# Schizosaccharomyces pombe kap111 Importin beta-like protein kap111

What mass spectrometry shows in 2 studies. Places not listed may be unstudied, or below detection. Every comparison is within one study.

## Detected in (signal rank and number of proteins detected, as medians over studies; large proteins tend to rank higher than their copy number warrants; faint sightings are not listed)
cultured cells	rank 2200 of 3600 (1 study)

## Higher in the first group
Schizosaccharomyces pombe whole-cell lysates | phosphate-free medium for 8 h vs before starvation | 1.4×
Schizosaccharomyces pombe whole-cell lysates | phosphate-free medium for 12 h vs before starvation | 1.5×
Schizosaccharomyces pombe whole-cell lysates | phosphate-free medium for 24 h vs before starvation | 1.5×